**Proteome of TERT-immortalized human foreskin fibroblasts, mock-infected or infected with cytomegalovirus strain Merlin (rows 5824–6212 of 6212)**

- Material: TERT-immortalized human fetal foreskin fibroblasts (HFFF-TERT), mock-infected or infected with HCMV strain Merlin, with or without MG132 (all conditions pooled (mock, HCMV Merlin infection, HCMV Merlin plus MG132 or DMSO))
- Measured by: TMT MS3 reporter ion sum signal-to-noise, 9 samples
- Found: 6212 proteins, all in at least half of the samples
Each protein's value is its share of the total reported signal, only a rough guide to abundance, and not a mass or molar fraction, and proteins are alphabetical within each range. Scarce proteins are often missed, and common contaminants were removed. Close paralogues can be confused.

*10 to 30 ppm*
gene	protein	matched_species
ABAT	4-aminobutyrate aminotransferase, mitochondrial	Homo sapiens
ABCD4	Lysosomal cobalamin transporter ABCD4	Homo sapiens
ABHD3	Phospholipase ABHD3	Homo sapiens
ACAD10	Acyl-CoA dehydrogenase family member 10	Homo sapiens
ACBD6	Acyl-CoA-binding domain-containing protein 6	Homo sapiens
ADAM12	Disintegrin and metalloproteinase domain-containing protein 12	Homo sapiens
ADISSP	Adipose-secreted signaling protein	Homo sapiens
AGFG2	Arf-GAP domain and FG repeat-containing protein 2	Homo sapiens
AGTPBP1	Cytosolic carboxypeptidase 1	Homo sapiens
AMDHD2	N-acetylglucosamine-6-phosphate deacetylase	Homo sapiens
ANAPC2	Anaphase-promoting complex subunit 2	Homo sapiens
ANK3	Ankyrin-3	Homo sapiens
AP1AR	AP-1 complex-associated regulatory protein	Homo sapiens
ARL6IP1	ADP-ribosylation factor-like protein 6-interacting protein 1	Homo sapiens
ARL6IP6	ADP-ribosylation factor-like protein 6-interacting protein 6	Homo sapiens
ASNSD1	Asparagine synthetase domain-containing protein 1	Homo sapiens
ATP6V1G1	V-type proton ATPase subunit G 1	Homo sapiens
ATP8B1	Phospholipid-transporting ATPase IC	Homo sapiens
ATXN3	Ataxin-3	Homo sapiens
AURKA	Aurora kinase A	Homo sapiens
B3GALNT2	UDP-GalNAc:beta-1,3-N-acetylgalactosaminyltransferase 2	Homo sapiens
BLOC1S4	Biogenesis of lysosome-related organelles complex 1 subunit 4	Homo sapiens
BRF2	Transcription factor IIIB 50 kDa subunit	Homo sapiens
BRPF3	Bromodomain and PHD finger-containing protein 3	Homo sapiens
C1orf43	Protein C1orf43	Homo sapiens
C3orf38	Uncharacterized protein C3orf38	Homo sapiens
C6orf89	Bombesin receptor-activated protein C6orf89	Homo sapiens
CBLL1	E3 ubiquitin-protein ligase Hakai	Homo sapiens
CBX6	Chromobox protein homolog 6	Homo sapiens
CCBE1	Collagen and calcium-binding EGF domain-containing protein 1	Homo sapiens
CCDC59	Thyroid transcription factor 1-associated protein 26	Homo sapiens
CCHCR1	Coiled-coil alpha-helical rod protein 1	Homo sapiens
CCNB2	G2/mitotic-specific cyclin-B2	Homo sapiens
CD58	Lymphocyte function-associated antigen 3	Homo sapiens
CDC37L1	Hsp90 co-chaperone Cdc37-like 1	Homo sapiens
CDCA8	Borealin	Homo sapiens
CEP44	Centrosomal protein of 44 kDa	Homo sapiens
CEP85	Centrosomal protein of 85 kDa	Homo sapiens
CEPT1	Choline/ethanolaminephosphotransferase 1	Homo sapiens
CFAP36	Cilia- and flagella-associated protein 36	Homo sapiens
CHST12	Carbohydrate sulfotransferase 12	Homo sapiens
CHST14	Carbohydrate sulfotransferase 14	Homo sapiens
COMMD2	COMM domain-containing protein 2	Homo sapiens
COPRS	Coordinator of PRMT5 and differentiation stimulator	Homo sapiens
COPS9	COP9 signalosome complex subunit 9	Homo sapiens
COX10	Protoheme IX farnesyltransferase, mitochondrial	Homo sapiens
CREBRF	CREB3 regulatory factor	Homo sapiens
CRLF3	Cytokine receptor-like factor 3	Homo sapiens
CRTC2	CREB-regulated transcription coactivator 2	Homo sapiens
CVC1	Capsid vertex component 1	Human cytomegalovirus
DCAF10	DDB1- and CUL4-associated factor 10	Homo sapiens
DCAF11	DDB1- and CUL4-associated factor 11	Homo sapiens
DENND2A	DENN domain-containing protein 2A	Homo sapiens
DERL2	Derlin-2	Homo sapiens
DLG3	Disks large homolog 3	Homo sapiens
DMWD	Dystrophia myotonica WD repeat-containing protein	Homo sapiens
DNAJC30	DnaJ homolog subfamily C member 30, mitochondrial	Homo sapiens
DNASE1L1	Deoxyribonuclease-1-like 1	Homo sapiens
DPF1	Zinc finger protein neuro-d4	Homo sapiens
EFCAB14	EF-hand calcium-binding domain-containing protein 14	Homo sapiens
EMC10	ER membrane protein complex subunit 10	Homo sapiens
ERCC1	DNA excision repair protein ERCC-1	Homo sapiens
ESCO1	N-acetyltransferase ESCO1	Homo sapiens
FADD	FAS-associated death domain protein	Homo sapiens
FAM169A	Soluble lamin-associated protein of 75 kDa	Homo sapiens
FAM210A	Protein FAM210A	Homo sapiens
FAM76A	Protein FAM76A	Homo sapiens
FBH1	F-box DNA helicase 1	Homo sapiens
FBXW11	F-box/WD repeat-containing protein 11	Homo sapiens
FEM1C	Protein fem-1 homolog C	Homo sapiens
FHOD3	FH1/FH2 domain-containing protein 3	Homo sapiens
FOS	Protein c-Fos	Homo sapiens
FOXC2	Forkhead box protein C2	Homo sapiens
GEMIN8	Gem-associated protein 8	Homo sapiens
GLI2	Zinc finger protein GLI2	Homo sapiens
GLRX	Glutaredoxin-1	Homo sapiens
GNPTG	N-acetylglucosamine-1-phosphotransferase subunit gamma	Homo sapiens
GOLGA7	Golgin subfamily A member 7	Homo sapiens
GORAB	RAB6-interacting golgin	Homo sapiens
GPR107	Protein GPR107	Homo sapiens
GPR108	Protein GPR108	Homo sapiens
GSTT1	Glutathione S-transferase theta-1	Homo sapiens
GYPC	Glycophorin-C	Homo sapiens
HAPSTR1	HUWE1-associated protein modifying stress responses 1	Homo sapiens
HDAC7	Histone deacetylase 7	Homo sapiens
HDDC2	5'-deoxynucleotidase HDDC2	Homo sapiens
HGH1	Protein HGH1 homolog	Homo sapiens
HMG20A	High mobility group protein 20A	Homo sapiens
HOXA13	Homeobox protein Hox-A13	Homo sapiens
HSPB7	Heat shock protein beta-7	Homo sapiens
HTRA2	Serine protease HTRA2, mitochondrial	Homo sapiens
ID1	DNA-binding protein inhibitor ID-1	Homo sapiens
ID3	DNA-binding protein inhibitor ID-3	Homo sapiens
IFT122	Intraflagellar transport protein 122 homolog	Homo sapiens
IFT25	Intraflagellar transport protein 25 homolog	Homo sapiens
INCENP	Inner centromere protein	Homo sapiens
INO80	Chromatin-remodeling ATPase INO80	Homo sapiens
IQSEC1	IQ motif and SEC7 domain-containing protein 1	Homo sapiens
ISCA2	Iron-sulfur cluster assembly 2 homolog, mitochondrial	Homo sapiens
ITPK1	Inositol-tetrakisphosphate 1-kinase	Homo sapiens
IVNS1ABP	Influenza virus NS1A-binding protein	Homo sapiens
JAM3	Junctional adhesion molecule C	Homo sapiens
JMJD6	Bifunctional arginine demethylase and lysyl-hydroxylase JMJD6	Homo sapiens
KIF20B	Kinesin-like protein KIF20B	Homo sapiens
KLF6	Krueppel-like factor 6	Homo sapiens
KLHL28	Kelch-like protein 28	Homo sapiens
KLHL42	Kelch-like protein 42	Homo sapiens
LAMA1	Laminin subunit alpha-1	Homo sapiens
LCORL	Ligand-dependent nuclear receptor corepressor-like protein	Homo sapiens
LDAF1	Lipid droplet assembly factor 1	Homo sapiens
LMAN2L	VIP36-like protein	Homo sapiens
LPGAT1	Acyl-CoA:lysophosphatidylglycerol acyltransferase 1	Homo sapiens
LRR1	Leucine-rich repeat protein 1	Homo sapiens
LRRC15	Leucine-rich repeat-containing protein 15	Homo sapiens
MAGI1	Membrane-associated guanylate kinase, WW and PDZ domain-containing protein 1	Homo sapiens
MAP3K5	Mitogen-activated protein kinase kinase kinase 5	Homo sapiens
MAP3K6	Mitogen-activated protein kinase kinase kinase 6	Homo sapiens
MARK4	MAP/microtubule affinity-regulating kinase 4	Homo sapiens
MAU2	MAU2 chromatid cohesion factor homolog	Homo sapiens
MAX	Protein max	Homo sapiens
MBOAT7	Membrane-bound acylglycerophosphatidylinositol O-acyltransferase MBOAT7	Homo sapiens
MED19	Mediator of RNA polymerase II transcription subunit 19	Homo sapiens
MED21	Mediator of RNA polymerase II transcription subunit 21	Homo sapiens
MELK	Maternal embryonic leucine zipper kinase	Homo sapiens
MGAT4B	Alpha-1,3-mannosyl-glycoprotein 4-beta-N-acetylglucosaminyltransferase B	Homo sapiens
MGAT5	Alpha-1,6-mannosylglycoprotein 6-beta-N-acetylglucosaminyltransferase A	Homo sapiens
MGRN1	E3 ubiquitin-protein ligase MGRN1	Homo sapiens
MKNK1	MAP kinase-interacting serine/threonine-protein kinase 1	Homo sapiens
MLF2	Myeloid leukemia factor 2	Homo sapiens
MMTAG2	Multiple myeloma tumor-associated protein 2	Homo sapiens
MTRES1	Mitochondrial transcription rescue factor 1	Homo sapiens
MTRF1	Peptide chain release factor 1, mitochondrial	Homo sapiens
MTSS2	Protein MTSS 2	Homo sapiens
MZT2B	Mitotic-spindle organizing protein 2B	Homo sapiens
NAALADL2	Inactive N-acetylated-alpha-linked acidic dipeptidase-like protein 2	Homo sapiens
NAT1	Arylamine N-acetyltransferase 1	Homo sapiens
NCKAP5L	Nck-associated protein 5-like	Homo sapiens
NDUFA11	NADH dehydrogenase [ubiquinone] 1 alpha subcomplex subunit 11	Homo sapiens
NFATC1	Nuclear factor of activated T-cells, cytoplasmic 1	Homo sapiens
NFKBIL1	NF-kappa-B inhibitor-like protein 1	Homo sapiens
NOL3	Nucleolar protein 3	Homo sapiens
NOTCH1	Neurogenic locus notch homolog protein 1	Homo sapiens
NPAT	Protein NPAT	Homo sapiens
NR2F2	COUP transcription factor 2	Homo sapiens
NRDE2	Nuclear exosome regulator NRDE2	Homo sapiens
NSD1	Histone-lysine N-methyltransferase, H3 lysine-36 specific	Homo sapiens
NSMCE4A	Non-structural maintenance of chromosomes element 4 homolog A	Homo sapiens
NXT2	NTF2-related export protein 2	Homo sapiens
OSBPL2	Oxysterol-binding protein-related protein 2	Homo sapiens
OSBPL6	Oxysterol-binding protein-related protein 6	Homo sapiens
OSGIN1	Oxidative stress-induced growth inhibitor 1	Homo sapiens
PABIR2	PABIR family member 2	Homo sapiens
PCBD1	Pterin-4-alpha-carbinolamine dehydratase	Homo sapiens
PCDHGB5	Protocadherin gamma-B5	Homo sapiens
PDXP	Chronophin	Homo sapiens
PHF1	PHD finger protein 1	Homo sapiens
PHF20L1	PHD finger protein 20-like protein 1	Homo sapiens
PHRF1	PHD and RING finger domain-containing protein 1	Homo sapiens
PIK3CB	Phosphatidylinositol 4,5-bisphosphate 3-kinase catalytic subunit beta isoform	Homo sapiens
PITPNM1	Membrane-associated phosphatidylinositol transfer protein 1	Homo sapiens
PITPNM2	Membrane-associated phosphatidylinositol transfer protein 2	Homo sapiens
PJA2	E3 ubiquitin-protein ligase Praja-2	Homo sapiens
PLCB1	1-phosphatidylinositol 4,5-bisphosphate phosphodiesterase beta-1	Homo sapiens
PLEKHA3	Pleckstrin homology domain-containing family A member 3	Homo sapiens
PLK1	Serine/threonine-protein kinase PLK1	Homo sapiens
PLSCR3	Phospholipid scramblase 3	Homo sapiens
PNPLA2	Patatin-like phospholipase domain-containing protein 2	Homo sapiens
POLE4	DNA polymerase epsilon subunit 4	Homo sapiens
POLR2F	DNA-directed RNA polymerases I, II, and III subunit RPABC2	Homo sapiens
POLR2M	DNA-directed RNA polymerase II subunit GRINL1A, isoforms 4/5	Homo sapiens
POU2F1	POU domain, class 2, transcription factor 1	Homo sapiens
PPM1D	Protein phosphatase 1D	Homo sapiens
PPOX	Protoporphyrinogen oxidase	Homo sapiens
PPP1R11	E3 ubiquitin-protein ligase PPP1R11	Homo sapiens
PPP1R14B	Protein phosphatase 1 regulatory subunit 14B	Homo sapiens
PPP2R2D	Serine/threonine-protein phosphatase 2A 55 kDa regulatory subunit B delta isoform	Homo sapiens
PRRX1	Paired mesoderm homeobox protein 1	Homo sapiens
PTBP2	Polypyrimidine tract-binding protein 2	Homo sapiens
PTOV1	Prostate tumor-overexpressed gene 1 protein	Homo sapiens
PYGO2	Pygopus homolog 2	Homo sapiens
R3HDM1	R3H domain-containing protein 1	Homo sapiens
RABAC1	Prenylated Rab acceptor protein 1	Homo sapiens
RABIF	Guanine nucleotide exchange factor MSS4	Homo sapiens
RBCK1	RanBP-type and C3HC4-type zinc finger-containing protein 1	Homo sapiens
RBL2	Retinoblastoma-like protein 2	Homo sapiens
RDH13	Retinol dehydrogenase 13	Homo sapiens
RHOBTB3	Rho-related BTB domain-containing protein 3	Homo sapiens
RNASEH2C	Ribonuclease H2 subunit C	Homo sapiens
RNF126	E3 ubiquitin-protein ligase RNF126	Homo sapiens
RRN3	RNA polymerase I-specific transcription initiation factor RRN3	Homo sapiens
RYR2	Ryanodine receptor 2	Homo sapiens
S100A3	Protein S100-A3	Homo sapiens
SCYL3	Protein-associating with the carboxyl-terminal domain of ezrin	Homo sapiens
SDC1	Syndecan-1	Homo sapiens
SERF2	Small EDRK-rich factor 2	Homo sapiens
SGK1	Serine/threonine-protein kinase Sgk1	Homo sapiens
SH3RF3	E3 ubiquitin-protein ligase SH3RF3	Homo sapiens
SIKE1	Suppressor of IKBKE 1	Homo sapiens
SKA1	SKA complex subunit 1	Homo sapiens
SLC25A46	Mitochondrial outer membrane protein SLC25A46	Homo sapiens
SLC4A2	Anion exchange protein 2	Homo sapiens
SLC9A6	Sodium/hydrogen exchanger 6	Homo sapiens
SMCR8	Guanine nucleotide exchange protein SMCR8	Homo sapiens
SNX13	Sorting nexin-13	Homo sapiens
SPIRE1	Protein spire homolog 1	Homo sapiens
SPRED1	Sprouty-related, EVH1 domain-containing protein 1	Homo sapiens
SSR2	Translocon-associated protein subunit beta	Homo sapiens
STARD3NL	STARD3 N-terminal-like protein	Homo sapiens
STIM2	Stromal interaction molecule 2	Homo sapiens
SUPT7L	STAGA complex 65 subunit gamma	Homo sapiens
SYDE1	Rho GTPase-activating protein SYDE1	Homo sapiens
SYPL2	Synaptophysin-like protein 2	Homo sapiens
SYT11	Synaptotagmin-11	Homo sapiens
TBC1D10A	TBC1 domain family member 10A	Homo sapiens
TBC1D9	TBC1 domain family member 9	Homo sapiens
TBX5	T-box transcription factor TBX5	Homo sapiens
TCAF2	TRPM8 channel-associated factor 2	Homo sapiens
TCEA3	Transcription elongation factor A protein 3	Homo sapiens
TCEAL9	Transcription elongation factor A protein-like 9	Homo sapiens
TECPR1	Tectonin beta-propeller repeat-containing protein 1	Homo sapiens
TFPT	TCF3 fusion partner	Homo sapiens
THBS3	Thrombospondin-3	Homo sapiens
TMEM230	Transmembrane protein 230	Homo sapiens
TMEM259	Membralin	Homo sapiens
TMUB2	Transmembrane and ubiquitin-like domain-containing protein 2	Homo sapiens
TOB1	Protein Tob1	Homo sapiens
TOMM6	Mitochondrial import receptor subunit TOM6 homolog	Homo sapiens
TRAPPC2L	Trafficking protein particle complex subunit 2-like protein	Homo sapiens
TSPAN6	Tetraspanin-6	Homo sapiens
TTC21B	Tetratricopeptide repeat protein 21B	Homo sapiens
TTC8	Tetratricopeptide repeat protein 8	Homo sapiens
TTF1	Transcription termination factor 1	Homo sapiens
TTI2	TELO2-interacting protein 2	Homo sapiens
TYMS	Thymidylate synthase	Homo sapiens
UBE2L6	Ubiquitin/ISG15-conjugating enzyme E2 L6	Homo sapiens
UL30	Uncharacterized protein UL30	Human cytomegalovirus
US20	Membrane protein US20	Human cytomegalovirus
USP46	Ubiquitin carboxyl-terminal hydrolase 46	Homo sapiens
WBP1L	WW domain binding protein 1-like	Homo sapiens
WDR19	WD repeat-containing protein 19	Homo sapiens
WDR6	tRNA (34-2'-O)-methyltransferase regulator WDR6	Homo sapiens
WDR83	WD repeat domain-containing protein 83	Homo sapiens
WDR89	WD repeat-containing protein 89	Homo sapiens
WIPF1	WAS/WASL-interacting protein family member 1	Homo sapiens
ZCCHC24	Zinc finger CCHC domain-containing protein 24	Homo sapiens
ZFAND2B	AN1-type zinc finger protein 2B	Homo sapiens
ZFP62	Zinc finger protein 62 homolog	Homo sapiens
ZFP90	Zinc finger protein 90 homolog	Homo sapiens
ZMAT5	Zinc finger matrin-type protein 5	Homo sapiens
ZNF217	Zinc finger protein 217	Homo sapiens
ZNF395	Zinc finger protein 395	Homo sapiens
ZNF444	Zinc finger protein 444	Homo sapiens
ZNF503	Zinc finger protein 503	Homo sapiens
ZNF532	Zinc finger protein 532	Homo sapiens
ZNF597	Zinc finger protein 597	Homo sapiens
ZNF703	Zinc finger protein 703	Homo sapiens

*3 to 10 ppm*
gene	description	organism
ABCA13	ATP-binding cassette sub-family A member 13	Homo sapiens
ABTB1	Ankyrin repeat and BTB/POZ domain-containing protein 1	Homo sapiens
ACYP1	Acylphosphatase-1	Homo sapiens
ANKRD39	Ankyrin repeat domain-containing protein 39	Homo sapiens
ATAD2B	ATPase family AAA domain-containing protein 2B	Homo sapiens
ATF3	Cyclic AMP-dependent transcription factor ATF-3	Homo sapiens
ATF4	Cyclic AMP-dependent transcription factor ATF-4	Homo sapiens
AZIN1	Antizyme inhibitor 1	Homo sapiens
BET1L	BET1-like protein	Homo sapiens
BID	BH3-interacting domain death agonist	Homo sapiens
BRCA1	Breast cancer type 1 susceptibility protein	Homo sapiens
C19orf25	UPF0449 protein C19orf25	Homo sapiens
CABLES1	CDK5 and ABL1 enzyme substrate 1	Homo sapiens
CADPS	Calcium-dependent secretion activator 1	Homo sapiens
CDKN1A	Cyclin-dependent kinase inhibitor 1	Homo sapiens
CHCHD6	MICOS complex subunit MIC25	Homo sapiens
CHRM2	Muscarinic acetylcholine receptor M2	Homo sapiens
CKAP2L	Cytoskeleton-associated protein 2-like	Homo sapiens
CKS1B	Cyclin-dependent kinases regulatory subunit 1	Homo sapiens
COA5	Cytochrome c oxidase assembly factor 5	Homo sapiens
CORIN	Atrial natriuretic peptide-converting enzyme	Homo sapiens
CSRNP1	Cysteine/serine-rich nuclear protein 1	Homo sapiens
CXXC5	CXXC-type zinc finger protein 5	Homo sapiens
DNPH1	5-hydroxymethyl-dUMP N-hydrolase	Homo sapiens
EFS	Embryonal Fyn-associated substrate	Homo sapiens
ESCO2	N-acetyltransferase ESCO2	Homo sapiens
EVA1A	Protein eva-1 homolog A	Homo sapiens
F11R	Junctional adhesion molecule A	Homo sapiens
FABP4	Fatty acid-binding protein, adipocyte	Homo sapiens
FIRRM	FIGNL1-interacting regulator of recombination and mitosis	Homo sapiens
FPGS	Folylpolyglutamate synthase, mitochondrial	Homo sapiens
FURIN	Furin	Homo sapiens
FZD1	Frizzled-1	Homo sapiens
GADD45B	Growth arrest and DNA damage-inducible protein GADD45 beta	Homo sapiens
gL	Envelope glycoprotein L	Human cytomegalovirus
GPATCH11	G patch domain-containing protein 11	Homo sapiens
HAUS1	HAUS augmin-like complex subunit 1	Homo sapiens
IER3	Radiation-inducible immediate-early gene IEX-1	Homo sapiens
IGFBP2	Insulin-like growth factor-binding protein 2	Homo sapiens
ITGBL1	Integrin beta-like protein 1	Homo sapiens
KBTBD4	Kelch repeat and BTB domain-containing protein 4	Homo sapiens
LMO4	LIM domain transcription factor LMO4	Homo sapiens
LONRF3	LON peptidase N-terminal domain and RING finger protein 3	Homo sapiens
LOXL4	Lysyl oxidase homolog 4	Homo sapiens
METTL18	Histidine protein methyltransferase 1 homolog	Homo sapiens
MEX3C	RNA-binding E3 ubiquitin-protein ligase MEX3C	Homo sapiens
MRFAP1	MORF4 family-associated protein 1	Homo sapiens
MRGPRF	Mas-related G-protein coupled receptor member F	Homo sapiens
MSL1	Male-specific lethal 1 homolog	Homo sapiens
MYL4	Myosin light chain 4	Homo sapiens
NKAP	NF-kappa-B-activating protein	Homo sapiens
NPM3	Nucleoplasmin-3	Homo sapiens
NYNRIN	Protein NYNRIN	Homo sapiens
OSM	Oncostatin-M	Homo sapiens
PCDH18	Protocadherin-18	Homo sapiens
PCLAF	PCNA-associated factor	Homo sapiens
PCLO	Protein piccolo	Homo sapiens
PDCD2L	Programmed cell death protein 2-like	Homo sapiens
PHACTR2	Phosphatase and actin regulator 2	Homo sapiens
PHACTR4	Phosphatase and actin regulator 4	Homo sapiens
PIMREG	Protein PIMREG	Homo sapiens
PINK1	Serine/threonine-protein kinase PINK1, mitochondrial	Homo sapiens
PNMA2	Paraneoplastic antigen Ma2	Homo sapiens
POLE2	DNA polymerase epsilon subunit 2	Homo sapiens
POLR2H	DNA-directed RNA polymerases I, II, and III subunit RPABC3	Homo sapiens
PPP1R13B	Apoptosis-stimulating of p53 protein 1	Homo sapiens
PPT2	Lysosomal thioesterase PPT2	Homo sapiens
PRR12	Proline-rich protein 12	Homo sapiens
PRR5L	Proline-rich protein 5-like	Homo sapiens
PSEN1	Presenilin-1	Homo sapiens
PTGR2	Prostaglandin reductase 2	Homo sapiens
PTMA	Prothymosin alpha	Homo sapiens
PYCARD	Apoptosis-associated speck-like protein containing a CARD	Homo sapiens
QSER1	Glutamine and serine-rich protein 1	Homo sapiens
RCAN1	Calcipressin-1	Homo sapiens
RCHY1	RING finger and CHY zinc finger domain-containing protein 1	Homo sapiens
RGL2	Ral guanine nucleotide dissociation stimulator-like 2	Homo sapiens
RGS2	Regulator of G-protein signaling 2	Homo sapiens
RNF115	E3 ubiquitin-protein ligase RNF115	Homo sapiens
RNF34	E3 ubiquitin-protein ligase RNF34	Homo sapiens
RNF7	RING-box protein 2	Homo sapiens
RPIA	Ribose-5-phosphate isomerase	Homo sapiens
RRAD	GTP-binding protein RAD	Homo sapiens
RREB1	Ras-responsive element-binding protein 1	Homo sapiens
SCAMP4	Secretory carrier-associated membrane protein 4	Homo sapiens
SCN11A	Sodium channel protein type 11 subunit alpha	Homo sapiens
SDK2	Protein sidekick-2	Homo sapiens
SEMA5A	Semaphorin-5A	Homo sapiens
SETD5	Histone-lysine N-methyltransferase SETD5	Homo sapiens
SH3BP2	SH3 domain-binding protein 2	Homo sapiens
SIRT5	NAD-dependent protein deacylase sirtuin-5, mitochondrial	Homo sapiens
SLC2A14	Solute carrier family 2, facilitated glucose transporter member 14	Homo sapiens
SNAP47	Synaptosomal-associated protein 47	Homo sapiens
SOD3	Extracellular superoxide dismutase [Cu-Zn]	Homo sapiens
SP3	Transcription factor Sp3	Homo sapiens
STARD7	StAR-related lipid transfer protein 7, mitochondrial	Homo sapiens
SZRD1	SUZ RNA-binding domain-containing	Homo sapiens
TAF5L	TAF5-like RNA polymerase II p300/CBP-associated factor-associated factor 65 kDa subunit 5L	Homo sapiens
TOX	Thymocyte selection-associated high mobility group box protein TOX	Homo sapiens
TRAF1	TNF receptor-associated factor 1	Homo sapiens
TSC22D2	TSC22 domain family protein 2	Homo sapiens
TWIST2	Twist-related protein 2	Homo sapiens
UBQLN1	Ubiquilin-1	Homo sapiens
UBXN8	UBX domain-containing protein 8	Homo sapiens
UL19	Uncharacterized protein UL19	Human cytomegalovirus
UL5	Protein UL5	Human cytomegalovirus
UL92	Uncharacterized protein UL92	Human cytomegalovirus
UL95	Protein UL95	Human cytomegalovirus
UL96	Protein UL96	Human cytomegalovirus
ULBP3	UL16-binding protein 3	Homo sapiens
US11	Membrane glycoprotein US11	Human cytomegalovirus
USP3	Ubiquitin carboxyl-terminal hydrolase 3	Homo sapiens
VKORC1	Vitamin K epoxide reductase complex subunit 1	Homo sapiens
VPS13D	Intermembrane lipid transfer protein VPS13D	Homo sapiens
WNT5B	Protein Wnt-5b	Homo sapiens
WWC3	Protein WWC3	Homo sapiens
XIRP1	Xin actin-binding repeat-containing protein 1	Homo sapiens
YPEL3	Protein yippee-like 3	Homo sapiens
ZCCHC4	rRNA N(6)-adenosine-methyltransferase ZCCHC4	Homo sapiens
ZFHX4	Zinc finger homeobox protein 4	Homo sapiens
ZFY	Zinc finger Y-chromosomal protein	Homo sapiens
ZNF24	Zinc finger protein 24	Homo sapiens
ZNF407	Zinc finger protein 407	Homo sapiens
ZNF574	Zinc finger protein 574	Homo sapiens
ZWINT	Outer kinetochore KNL1 complex subunit ZWINT	Homo sapiens

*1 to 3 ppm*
symbol	description	organism
ANO1	Anoctamin-1	Homo sapiens
BEX3	Protein BEX3	Homo sapiens
MALSU1	Mitochondrial assembly of ribosomal large subunit protein 1	Homo sapiens
MTIF3	Translation initiation factor IF-3, mitochondrial	Homo sapiens
OGFRL1	Opioid growth factor receptor-like protein 1	Homo sapiens
RYBP	RING1 and YY1-binding protein	Homo sapiens
UL22A	Glycoprotein UL22A	Human cytomegalovirus

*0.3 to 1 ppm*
gene	protein_name
IER5	Immediate early response gene 5 protein